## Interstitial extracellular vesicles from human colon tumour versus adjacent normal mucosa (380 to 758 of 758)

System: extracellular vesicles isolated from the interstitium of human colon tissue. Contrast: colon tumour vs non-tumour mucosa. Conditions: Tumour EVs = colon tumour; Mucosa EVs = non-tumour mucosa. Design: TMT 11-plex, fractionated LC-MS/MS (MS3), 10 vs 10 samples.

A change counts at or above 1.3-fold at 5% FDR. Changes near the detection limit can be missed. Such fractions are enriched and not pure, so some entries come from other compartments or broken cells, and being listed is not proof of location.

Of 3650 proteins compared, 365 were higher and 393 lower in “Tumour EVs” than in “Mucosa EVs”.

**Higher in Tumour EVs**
Gene name,Description,Fold
DKC1,H/ACA ribonucleoprotein complex subunit DKC1,2.2-fold
MAN2A2,Alpha-mannosidase 2x,2.2-fold
ABCE1,ATP-binding cassette sub-family E member 1,2.2-fold
EPHB3,Ephrin type-B receptor 3,2.2-fold
FLT1,Vascular endothelial growth factor receptor 1,2.2-fold
PSMD6,26S proteasome non-ATPase regulatory subunit 6,2.2-fold
STT3B,Dolichyl-diphosphooligosaccharide--protein glycosyltransferase subunit STT3B,2.2-fold
RHBDF2,Inactive rhomboid protein 2,2.2-fold
THOC3,THO complex subunit 3,2.2-fold
PNKD,Probable thioesterase PNKD,2.2-fold
HBS1L,HBS1-like protein,2.2-fold
HSD17B7,3-keto-steroid reductase/17-beta-hydroxysteroid dehydrogenase 7,2.2-fold
PSMD1,26S proteasome non-ATPase regulatory subunit 1,2.2-fold
CEACAM5,Cell adhesion molecule CEACAM5,2.2-fold
CLUH,Clustered mitochondria protein homolog,2.1-fold
SND1,Staphylococcal nuclease domain-containing protein 1,2.1-fold
GPAA1,GPI-anchor transamidase component GPAA1,2.1-fold
SF3B3,Splicing factor 3B subunit 3,2.1-fold
SEC62,Translocation protein SEC62,2.1-fold
IKBIP,Inhibitor of nuclear factor kappa-B kinase-interacting protein,2.1-fold
TMX2,Thioredoxin-related transmembrane protein 2,2.1-fold
DNAJA1,DnaJ homolog subfamily A member 1,2.1-fold
LPGAT1,Acyl-CoA:lysophosphatidylglycerol acyltransferase 1,2.1-fold
ASCC3,Activating signal cointegrator 1 complex subunit 3,2.1-fold
SMARCA5,SWI/SNF-related matrix-associated actin-dependent regulator of chromatin subfamily A member 5,2.1-fold
MAGED2,Melanoma-associated antigen D2,2.1-fold
TEX10,Testis-expressed protein 10,2.1-fold
ELAVL1,ELAV-like protein 1,2.1-fold
ARMCX3,Armadillo repeat-containing X-linked protein 3,2.1-fold
GNS,N-acetylglucosamine-6-sulfatase,2.1-fold
ELP1,Elongator complex protein 1,2.1-fold
BUB3,Mitotic checkpoint protein BUB3,2.1-fold
EXT2,Exostosin-2,2.1-fold
EIF3B,Eukaryotic translation initiation factor 3 subunit B,2.1-fold
PRPSAP1,Phosphoribosyl pyrophosphate synthase-associated protein 1,2.1-fold
DIPK2A,Divergent protein kinase domain 2A,2.1-fold
FUCA2,Plasma alpha-L-fucosidase,2.1-fold
GLB1,Beta-galactosidase,2.1-fold
SLC3A2,Amino acid transporter heavy chain SLC3A2,2.1-fold
SEL1L3,Protein sel-1 homolog 3,2-fold
MANBA,Beta-mannosidase,2-fold
ENTPD6,Ectonucleoside triphosphate diphosphohydrolase 6,2-fold
ITGAX,Integrin alpha-X,2-fold
EIF5A,Eukaryotic translation initiation factor 5A-1,2-fold
MYO1B,Unconventional myosin-Ib,2-fold
HS2ST1,Heparan sulfate 2-O-sulfotransferase 1,2-fold
RBMX,"RNA-binding motif protein, X chromosome",2-fold
MTHFD1L,"Monofunctional C1-tetrahydrofolate synthase, mitochondrial",2-fold
THEM6,Protein THEM6,2-fold
RPL11,Large ribosomal subunit protein uL5,2-fold
EIF2S2,Eukaryotic translation initiation factor 2 subunit 2,2-fold
RPL35A,Large ribosomal subunit protein eL33,2-fold
MDK,Midkine,2-fold
DDX3X,ATP-dependent RNA helicase DDX3X,2-fold
SRP14,Signal recognition particle 14 kDa protein,2-fold
PA2G4,Proliferation-associated protein 2G4,2-fold
TLCD3A,TLC domain-containing protein 3A,2-fold
DHX15,ATP-dependent RNA helicase DHX15,2-fold
PRKDC,DNA-dependent protein kinase catalytic subunit,2-fold
DHX9,ATP-dependent RNA helicase A,2-fold
ADPGK,ADP-dependent glucokinase,1.9-fold
WDR33,pre-mRNA 3' end processing protein WDR33,1.9-fold
PSMC1,26S proteasome regulatory subunit 4,1.9-fold
GCN1,Stalled ribosome sensor GCN1,1.9-fold
SLC25A15,Mitochondrial ornithine transporter 1,1.9-fold
SPTLC2,Serine palmitoyltransferase 2,1.9-fold
CERS2,Ceramide synthase 2,1.9-fold
INPP5D,"Phosphatidylinositol 3,4,5-trisphosphate 5-phosphatase 1",1.9-fold
PIGT,GPI-anchor transamidase component PIGT,1.9-fold
PKM,Pyruvate kinase PKM,1.9-fold
ALG9,"Alpha-1,2-mannosyltransferase ALG9",1.9-fold
RPL7A,Large ribosomal subunit protein eL8,1.9-fold
SRPRB,Signal recognition particle receptor subunit beta,1.9-fold
HACL1,2-hydroxyacyl-CoA lyase 1,1.9-fold
HM13,Signal peptide peptidase,1.9-fold
EEF1G,Elongation factor 1-gamma,1.9-fold
TFRC,Transferrin receptor protein 1,1.9-fold
SRPRA,Signal recognition particle receptor subunit alpha,1.9-fold
APEX1,DNA repair nuclease/redox regulator APEX1,1.9-fold
UPF1,Regulator of nonsense transcripts 1,1.9-fold
PSMD8,26S proteasome non-ATPase regulatory subunit 8,1.9-fold
CHMP2A,Charged multivesicular body protein 2a,1.9-fold
G6PD,Glucose-6-phosphate 1-dehydrogenase,1.9-fold
DDX17,Probable ATP-dependent RNA helicase DDX17,1.9-fold
ADSS2,Adenylosuccinate synthetase isozyme 2,1.9-fold
HUWE1,E3 ubiquitin-protein ligase HUWE1,1.9-fold
CAD,Multifunctional protein CAD,1.9-fold
GTPBP1,GTP-binding protein 1,1.9-fold
YKT6,Synaptobrevin homolog YKT6,1.9-fold
DDX6,Probable ATP-dependent RNA helicase DDX6,1.8-fold
SLC30A6,Zinc transporter 6,1.8-fold
NOMO2,BOS complex subunit NOMO2,1.8-fold
GET1,Guided entry of tail-anchored proteins factor 1,1.8-fold
RACK1,Small ribosomal subunit protein RACK1,1.8-fold
CHMP1A,Charged multivesicular body protein 1a,1.8-fold
RFT1,Man(5)GlcNAc(2)-PP-dolichol translocation protein RFT1,1.8-fold
DDOST,Dolichyl-diphosphooligosaccharide--protein glycosyltransferase 48 kDa subunit,1.8-fold
RPL5,Large ribosomal subunit protein uL18,1.8-fold
ICA1,Islet cell autoantigen 1,1.8-fold
VARS1,Valine--tRNA ligase,1.8-fold
OLA1,Obg-like ATPase 1,1.8-fold
EMC7,Endoplasmic reticulum membrane protein complex subunit 7,1.8-fold
GYS1,"Glycogen [starch] synthase, muscle",1.8-fold
TMEM205,Transmembrane protein 205,1.8-fold
LRBA,Lipopolysaccharide-responsive and beige-like anchor protein,1.8-fold
SLC25A22,Mitochondrial glutamate carrier 1,1.8-fold
PSMC4,26S proteasome regulatory subunit 6B,1.8-fold
CHMP3,Charged multivesicular body protein 3,1.8-fold
SEC63,Translocation protein SEC63 homolog,1.8-fold
ALDH4A1,"Delta-1-pyrroline-5-carboxylate dehydrogenase, mitochondrial",1.8-fold
UBE4A,Ubiquitin conjugation factor E4 A,1.8-fold
NBAS,NBAS subunit of NRZ tethering complex,1.8-fold
MFSD10,Major facilitator superfamily domain-containing protein 10,1.8-fold
CSNK1A1,Casein kinase I isoform alpha,1.8-fold
LMNB1,Lamin-B1,1.8-fold
SEC24A,Protein transport protein Sec24A,1.8-fold
PSMD14,26S proteasome non-ATPase regulatory subunit 14,1.8-fold
AP1M1,AP-1 complex subunit mu-1,1.8-fold
LAMB1,Laminin subunit beta-1,1.8-fold
ACSL3,Fatty acid CoA ligase Acsl3,1.8-fold
ARHGAP1,Rho GTPase-activating protein 1,1.8-fold
EMC3,ER membrane protein complex subunit 3,1.8-fold
CCT3,T-complex protein 1 subunit gamma,1.8-fold
FAR1,Fatty acyl-CoA reductase 1,1.7-fold
CHMP4B,Charged multivesicular body protein 4b,1.7-fold
PSMD11,26S proteasome non-ATPase regulatory subunit 11,1.7-fold
TMED3,Transmembrane emp24 domain-containing protein 3,1.7-fold
IGF2R,Cation-independent mannose-6-phosphate receptor,1.7-fold
GCNT1,"Beta-1,3-galactosyl-O-glycosyl-glycoprotein beta-1,6-N-acetylglucosaminyltransferase",1.7-fold
MOGS,Mannosyl-oligosaccharide glucosidase,1.7-fold
CCT4,T-complex protein 1 subunit delta,1.7-fold
PAICS,Bifunctional phosphoribosylaminoimidazole carboxylase/phosphoribosylaminoimidazole succinocarboxamide synthetase,1.7-fold
PCYOX1L,Prenylcysteine oxidase 1-like,1.7-fold
DNAJA2,DnaJ homolog subfamily A member 2,1.7-fold
AGO2,Protein argonaute-2,1.7-fold
MAEA,E3 ubiquitin-protein transferase MAEA,1.7-fold
ATP13A1,Endoplasmic reticulum transmembrane helix translocase,1.7-fold
QSOX2,Sulfhydryl oxidase 2,1.7-fold
AIMP2,Aminoacyl tRNA synthase complex-interacting multifunctional protein 2,1.7-fold
EMC1,ER membrane protein complex subunit 1,1.7-fold
POLR2B,DNA-directed RNA polymerase II subunit RPB2,1.7-fold
LPCAT2,Lysophosphatidylcholine acyltransferase 2,1.7-fold
PSMD2,26S proteasome non-ATPase regulatory subunit 2,1.7-fold
DHCR7,7-dehydrocholesterol reductase,1.7-fold
LDHA,L-lactate dehydrogenase A chain,1.7-fold
ACLY,ATP-citrate synthase,1.6-fold
RNF213,E3 ubiquitin-protein ligase RNF213,1.6-fold
B3GAT3,Galactosylgalactosylxylosylprotein 3-beta-glucuronosyltransferase 3,1.6-fold
PSMC3,26S proteasome regulatory subunit 6A,1.6-fold
CCT2,T-complex protein 1 subunit beta,1.6-fold
RPN2,Dolichyl-diphosphooligosaccharide--protein glycosyltransferase subunit 2,1.6-fold
LCLAT1,Lysocardiolipin acyltransferase 1,1.6-fold
SYVN1,E3 ubiquitin-protein ligase synoviolin,1.6-fold
CD74,HLA class II histocompatibility antigen gamma chain,1.6-fold
NCLN,BOS complex subunit NCLN,1.6-fold
MYO1F,Unconventional myosin-If,1.6-fold
POSTN,Periostin,1.6-fold
LAP3,Cytosol aminopeptidase,1.6-fold
PIK3R4,Phosphoinositide 3-kinase regulatory subunit 4,1.6-fold
ABHD16A,Phosphatidylserine lipase ABHD16A,1.6-fold
TCP1,T-complex protein 1 subunit alpha,1.5-fold
EIF2S3,Eukaryotic translation initiation factor 2 subunit 3,1.5-fold
CLPTM1,Putative lipid scramblase CLPTM1,1.5-fold
EEF2,Elongation factor 2,1.5-fold
PSMB5,Proteasome subunit beta type-5,1.5-fold
DPM3,Dolichol-phosphate mannosyltransferase subunit 3,1.5-fold
RAC2,Ras-related C3 botulinum toxin substrate 2,1.5-fold
ALG5,Dolichyl-phosphate beta-glucosyltransferase,1.5-fold
KARS1,Lysine--tRNA ligase,1.5-fold
ATP11B,Phospholipid-transporting ATPase IF,1.5-fold
LYN,Tyrosine-protein kinase Lyn,1.5-fold
MAGT1,Dolichyl-diphosphooligosaccharide--protein glycosyltransferase subunit MAGT1,1.5-fold
ATP6AP2,Renin receptor,1.4-fold
PABPC1,Polyadenylate-binding protein 1,1.4-fold
PTBP1,Polypyrimidine tract-binding protein 1,1.4-fold
PI4K2A,Phosphatidylinositol 4-kinase type 2-alpha,1.4-fold

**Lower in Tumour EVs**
Gene,Protein name,Fold
COL6A2,Collagen alpha-2(VI) chain,2.6-fold
CDH17,Cadherin-17,2.6-fold
GNA11,Guanine nucleotide-binding protein subunit alpha-11,2.6-fold
PDLIM1,PDZ and LIM domain protein 1,2.6-fold
CPNE8,Copine-8,2.6-fold
CPM,Carboxypeptidase M,2.6-fold
DCTN2,Dynactin subunit 2,2.6-fold
ACTN4,Alpha-actinin-4,2.5-fold
S100A16,Protein S100-A16,2.5-fold
PRKAR1A,cAMP-dependent protein kinase type I-alpha regulatory subunit,2.5-fold
CD36,Platelet glycoprotein 4,2.5-fold
SYTL2,Synaptotagmin-like protein 2,2.5-fold
COX5A,"Cytochrome c oxidase subunit 5A, mitochondrial",2.5-fold
SMPD3,Sphingomyelin phosphodiesterase 3,2.5-fold
ATP5F1D,"ATP synthase F(1) complex subunit delta, mitochondrial",2.5-fold
SQOR,"Sulfide:quinone oxidoreductase, mitochondrial",2.5-fold
PCCA,"Propionyl-CoA carboxylase alpha chain, mitochondrial",2.5-fold
PURA,Transcriptional activator protein Pur-alpha,2.5-fold
EPCAM,Epithelial cell adhesion molecule,2.5-fold
MT-CO2,Cytochrome c oxidase subunit 2,2.5-fold
COL14A1,Collagen alpha-1(XIV) chain,2.5-fold
AGR3,Anterior gradient protein 3,2.5-fold
TMOD3,Tropomodulin-3,2.4-fold
ARF6,ADP-ribosylation factor 6,2.4-fold
SDHB,"Succinate dehydrogenase [ubiquinone] iron-sulfur subunit, mitochondrial",2.4-fold
ATP5MK,"ATP synthase F(0) complex subunit k, mitochondrial",2.4-fold
CDHR5,Cadherin-related family member 5,2.4-fold
VIM,Vimentin,2.4-fold
PRKAR2A,cAMP-dependent protein kinase type II-alpha regulatory subunit,2.4-fold
MAK,Serine/threonine-protein kinase MAK,2.4-fold
CNNM4,Metal transporter CNNM4,2.4-fold
COX7C,"Cytochrome c oxidase subunit 7C, mitochondrial",2.4-fold
SDHA,"Succinate dehydrogenase [ubiquinone] flavoprotein subunit, mitochondrial",2.4-fold
CD177,CD177 antigen,2.4-fold
STX12,Syntaxin-12,2.4-fold
EHD2,EH domain-containing protein 2,2.4-fold
S100A10,Protein S100-A10,2.4-fold
ETFDH,"Electron transfer flavoprotein-ubiquinone oxidoreductase, mitochondrial",2.4-fold
GNL1,Guanine nucleotide-binding protein-like 1,2.4-fold
ATP5PD,"ATP synthase peripheral stalk subunit d, mitochondrial",2.3-fold
PTP4A1,Protein tyrosine phosphatase type IVA 1,2.3-fold
NDUFB9,NADH dehydrogenase [ubiquinone] 1 beta subcomplex subunit 9,2.3-fold
TMEM63B,Mechanosensitive cation channel TMEM63B,2.3-fold
LIN7C,Protein lin-7 homolog C,2.3-fold
CAV1,Caveolin-1,2.3-fold
PLS1,Plastin-1,2.3-fold
SEPTIN2,Septin-2,2.3-fold
ATP8B1,Phospholipid-transporting ATPase IC,2.3-fold
ATP5F1B,"ATP synthase F(1) complex subunit beta, mitochondrial",2.3-fold
FAM98C,Protein FAM98C,2.3-fold
CTNNB1,Catenin beta-1,2.3-fold
CPQ,Carboxypeptidase Q,2.3-fold
ATP5PF,"ATP synthase peripheral stalk subunit F6, mitochondrial",2.3-fold
TMEM54,Transmembrane protein 54,2.3-fold
SLC44A1,Choline transporter-like protein 1,2.3-fold
RETSAT,"All-trans-retinol 13,14-reductase",2.3-fold
NDUFS3,"NADH dehydrogenase [ubiquinone] iron-sulfur protein 3, mitochondrial",2.3-fold
ST6GALNAC1,"Alpha-N-acetylgalactosaminide alpha-2,6-sialyltransferase 1",2.3-fold
CLTB,Clathrin light chain B,2.3-fold
HABP2,Factor VII-activating protease,2.3-fold
KANK2,KN motif and ankyrin repeat domain-containing protein 2,2.2-fold
NDRG2,Protein NDRG2,2.2-fold
CAPN2,Calpain-2 catalytic subunit,2.2-fold
ATP1A1,Sodium/potassium-transporting ATPase subunit alpha-1,2.2-fold
DHRS11,Dehydrogenase/reductase SDR family member 11,2.2-fold
ATP5PB,"ATP synthase peripheral stalk subunit b, mitochondrial",2.2-fold
NDUFS8,"NADH dehydrogenase [ubiquinone] iron-sulfur protein 8, mitochondrial",2.2-fold
COL15A1,Collagen alpha-1(XV) chain,2.2-fold
BSG,Basigin,2.2-fold
SLC35A4,SLC35A4 upstream open reading frame protein,2.2-fold
ACOX1,Peroxisomal acyl-coenzyme A oxidase 1,2.2-fold
NDUFA2,NADH dehydrogenase [ubiquinone] 1 alpha subcomplex subunit 2,2.2-fold
SULT1A3,Sulfotransferase 1A3,2.2-fold
ATP1B1,Sodium/potassium-transporting ATPase subunit beta-1,2.2-fold
ATP5ME,"ATP synthase F(0) complex subunit e, mitochondrial",2.2-fold
DYNC1I2,Cytoplasmic dynein 1 intermediate chain 2,2.2-fold
ADD3,Gamma-adducin,2.2-fold
MARCKS,Myristoylated alanine-rich C-kinase substrate,2.2-fold
ECH1,"Delta(3,5)-Delta(2,4)-dienoyl-CoA isomerase, mitochondrial",2.1-fold
ITGA3,Integrin alpha-3,2.1-fold
ATP1B3,Sodium/potassium-transporting ATPase subunit beta-3,2.1-fold
LLGL2,LLGL scribble cell polarity complex component 2,2.1-fold
S100A14,Protein S100-A14,2.1-fold
SYNE1,Nesprin-1,2.1-fold
VIL1,Villin-1,2.1-fold
CLDN3,Claudin-3,2.1-fold
UQCRFS1,"Cytochrome b-c1 complex subunit Rieske, mitochondrial",2.1-fold
NDUFS1,"NADH-ubiquinone oxidoreductase 75 kDa subunit, mitochondrial",2.1-fold
UQCRC2,"Cytochrome b-c1 complex subunit 2, mitochondrial",2.1-fold
ALDH6A1,"Methylmalonate-semialdehyde/malonate-semialdehyde dehydrogenase [acylating], mitochondrial",2.1-fold
HSPA1A,Heat shock 70 kDa protein 1A,2.1-fold
NDUFV1,"NADH dehydrogenase [ubiquinone] flavoprotein 1, mitochondrial",2.1-fold
MYLK,"Myosin light chain kinase, smooth muscle",2.1-fold
NDUFB11,"NADH dehydrogenase [ubiquinone] 1 beta subcomplex subunit 11, mitochondrial",2.1-fold
MGST1,Microsomal glutathione S-transferase 1,2.1-fold
UQCR10,Cytochrome b-c1 complex subunit 9,2.1-fold
APOE,Apolipoprotein E,2-fold
TJP1,Tight junction protein 1,2-fold
NDUFA13,NADH dehydrogenase [ubiquinone] 1 alpha subcomplex subunit 13,2-fold
VAT1,Synaptic vesicle membrane protein VAT-1 homolog,2-fold
CDH1,Cadherin-1,2-fold
PACSIN2,Protein kinase C and casein kinase substrate in neurons protein 2,2-fold
COX4I1,"Cytochrome c oxidase subunit 4 isoform 1, mitochondrial",2-fold
MAOB,Amine oxidase [flavin-containing] B,2-fold
NDUFA10,"NADH dehydrogenase [ubiquinone] 1 alpha subcomplex subunit 10, mitochondrial",2-fold
HSPA2,Heat shock-related 70 kDa protein 2,2-fold
LXN,Latexin,2-fold
DMD,Dystrophin,2-fold
UGP2,UTP--glucose-1-phosphate uridylyltransferase,2-fold
PLCD3,"1-phosphatidylinositol 4,5-bisphosphate phosphodiesterase delta-3",2-fold
EPB41L3,Band 4.1-like protein 3,2-fold
ANXA1,Annexin A1,2-fold
GLTP,Glycolipid transfer protein,2-fold
OXCT1,"Succinyl-CoA:3-ketoacid coenzyme A transferase 1, mitochondrial",2-fold
PDCD6,Programmed cell death protein 6,2-fold
P2RX4,P2X purinoceptor 4,2-fold
F11R,Junctional adhesion molecule A,2-fold
P0DOX2,Immunoglobulin alpha-2 heavy chain,2-fold
CWH43,PGAP2-interacting protein,2-fold
UQCRC1,"Cytochrome b-c1 complex subunit 1, mitochondrial",2-fold
ABCB1,ATP-dependent translocase ABCB1,2-fold
SEPTIN9,Septin-9,1.9-fold
VAPA,Vesicle-associated membrane protein-associated protein A,1.9-fold
SLC35A1,CMP-sialic acid transporter,1.9-fold
STXBP5,Syntaxin-binding protein 5,1.9-fold
SCAMP2,Secretory carrier-associated membrane protein 2,1.9-fold
PLEKHF1,Pleckstrin homology domain-containing family F member 1,1.9-fold
RRAS2,Ras-related protein R-Ras2,1.9-fold
NDUFB7,NADH dehydrogenase [ubiquinone] 1 beta subcomplex subunit 7,1.9-fold
CAMK2D,Calcium/calmodulin-dependent protein kinase type II subunit delta,1.9-fold
CISD1,CDGSH iron-sulfur domain-containing protein 1,1.9-fold
MCU,"Calcium uniporter protein, mitochondrial",1.9-fold
CTNND1,Catenin delta-1,1.9-fold
ATP5PO,"ATP synthase peripheral stalk subunit OSCP, mitochondrial",1.9-fold
DSC2,Desmocollin-2,1.9-fold
CD163,Scavenger receptor cysteine-rich type 1 protein M130,1.9-fold
PPL,Periplakin,1.9-fold
ADH5,Alcohol dehydrogenase class-3,1.9-fold
BDH2,Dehydrogenase/reductase SDR family member 6,1.9-fold
PRKCD,Protein kinase C delta type,1.9-fold
FGL2,Fibroleukin,1.9-fold
REEP5,Receptor expression-enhancing protein 5,1.9-fold
GPD1L,Glycerol-3-phosphate dehydrogenase 1-like protein,1.9-fold
SLCO2A1,Solute carrier organic anion transporter family member 2A1,1.9-fold
GNA13,Guanine nucleotide-binding protein subunit alpha-13,1.9-fold
ATP2B1,Plasma membrane calcium-transporting ATPase 1,1.9-fold
HADHB,"Trifunctional enzyme subunit beta, mitochondrial",1.8-fold
NDUFB10,NADH dehydrogenase [ubiquinone] 1 beta subcomplex subunit 10,1.8-fold
ATP5F1A,"ATP synthase F(1) complex subunit alpha, mitochondrial",1.8-fold
NDUFB8,"NADH dehydrogenase [ubiquinone] 1 beta subcomplex subunit 8, mitochondrial",1.8-fold
GNG12,Guanine nucleotide-binding protein G(I)/G(S)/G(O) subunit gamma-12,1.8-fold
DIP2C,Disco-interacting protein 2 homolog C,1.8-fold
NDUFA7,NADH dehydrogenase [ubiquinone] 1 alpha subcomplex subunit 7,1.8-fold
NDUFV2,"NADH dehydrogenase [ubiquinone] flavoprotein 2, mitochondrial",1.8-fold
IGHA1,Immunoglobulin heavy constant alpha 1,1.8-fold
MTARC2,Mitochondrial amidoxime reducing component 2,1.8-fold
EPHX2,Bifunctional epoxide hydrolase 2,1.8-fold
RAB5B,Ras-related protein Rab-5B,1.8-fold
SCO1,"Protein SCO1 homolog, mitochondrial",1.8-fold
MTX2,Metaxin-2,1.8-fold
NDUFB4,NADH dehydrogenase [ubiquinone] 1 beta subcomplex subunit 4,1.8-fold
LAMB2,Laminin subunit beta-2,1.8-fold
FLOT2,Flotillin-2,1.8-fold
ACADVL,"Very long-chain specific acyl-CoA dehydrogenase, mitochondrial",1.8-fold
CHCHD3,MICOS complex subunit MIC19,1.7-fold
SEPTIN7,Septin-7,1.7-fold
ALB,Albumin,1.7-fold
TSPAN31,Tetraspanin-31,1.7-fold
ATP2A3,Sarcoplasmic/endoplasmic reticulum calcium ATPase 3,1.7-fold
ANXA7,Annexin A7,1.7-fold
ANXA11,Annexin A11,1.7-fold
WASF2,Actin-binding protein WASF2,1.7-fold
STXBP3,Syntaxin-binding protein 3,1.7-fold
GRAMD4,GRAM domain-containing protein 4,1.7-fold
GNAQ,Guanine nucleotide-binding protein G(q) subunit alpha,1.6-fold
IMMT,MICOS complex subunit MIC60,1.6-fold
FLOT1,Flotillin-1,1.6-fold
EGFR,Epidermal growth factor receptor,1.6-fold
CSNK2A1,Casein kinase II subunit alpha,1.6-fold
AP1B1,AP-1 complex subunit beta-1,1.6-fold
EPHX1,Epoxide hydrolase 1,1.6-fold
VASP,Vasodilator-stimulated phosphoprotein,1.6-fold
PAFAH2,"Platelet-activating factor acetylhydrolase 2, cytoplasmic",1.6-fold
PRDX6,Peroxiredoxin-6,1.6-fold
PRXL2A,Peroxiredoxin-like 2A,1.6-fold
ATP8A1,Phospholipid-transporting ATPase IA,1.6-fold
DOP1B,Protein DOP1B,1.6-fold
DLG1,Disks large homolog 1,1.6-fold
PRKCA,Protein kinase C alpha type,1.6-fold
PPP1CA,Serine/threonine-protein phosphatase PP1-alpha catalytic subunit,1.6-fold
ANXA2,Annexin A2,1.6-fold
RAB7A,Ras-related protein Rab-7a,1.6-fold
SCARB2,Lysosome membrane protein 2,1.6-fold
RAB1B,Ras-related protein Rab-1B,1.6-fold
NPTN,Neuroplastin,1.5-fold
LRRC57,Leucine-rich repeat-containing protein 57,1.5-fold
PTGFRN,Prostaglandin F2 receptor negative regulator,1.5-fold
UGDH,UDP-glucose 6-dehydrogenase,1.5-fold
NDUFC2,NADH dehydrogenase [ubiquinone] 1 subunit C2,1.5-fold
SLC44A2,Choline transporter-like protein 2,1.4-fold
LPCAT3,Lysophospholipid acyltransferase 5,1.4-fold
HK2,Hexokinase-2,1.4-fold
RAB11B,Ras-related protein Rab-11B,1.4-fold